CL 70:3

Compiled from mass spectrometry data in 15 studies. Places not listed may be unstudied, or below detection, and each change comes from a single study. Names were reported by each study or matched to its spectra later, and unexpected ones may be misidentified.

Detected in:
liver (Mus musculus) | 2 studies
Huh7 cells (Homo sapiens) | 1 study
Huh-7 Lok cells (Homo sapiens) | 1 study
GSC 8-11 cells (Homo sapiens) | 1 study
BT-549 cells (Homo sapiens) | 1 study
A375 cells (Homo sapiens) | 1 study
HT-1080 cells (Homo sapiens) | 1 study
retina (Mus musculus) | 1 study
cerebral cortex (Mus musculus) | 1 study
skeletal muscle (Mus musculus) | 1 study
kidney (Mus musculus) | 1 study
liver tumor (Mus musculus) | 1 study
cultured cells (Mycoplasma mycoides) | 1 study
colon (Rattus norvegicus) | 1 study
intestinal neoplasm (Rattus norvegicus) | 1 study
cultured cells (Streptococcus pyogenes) | 1 study

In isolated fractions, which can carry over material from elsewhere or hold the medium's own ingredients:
frontal cortex, extracellular vesicles (Homo sapiens) | 1 study
RAW264.7 cells, dense microsomes (Mus musculus) | 1 study
gastrocnemius muscle, mitochondria (Rattus norvegicus) | 1 study

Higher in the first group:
vemurafenib-resistant vs parental — human A375 melanoma cells — 4.8× (n=4)
FabT mutant vs wild type, grown in THY — Streptococcus pyogenes M28PF1 cultures in THY medium — 7.6× (n=4)
FabT mutant vs wild type, grown in THY-Tween — Streptococcus pyogenes M28PF1 cultures in THY-Tween medium — 10× (n=4)
aged (112 weeks) vs young (8 weeks) — femoral muscle of male C57BL/6J mice — 1.5× (n=5)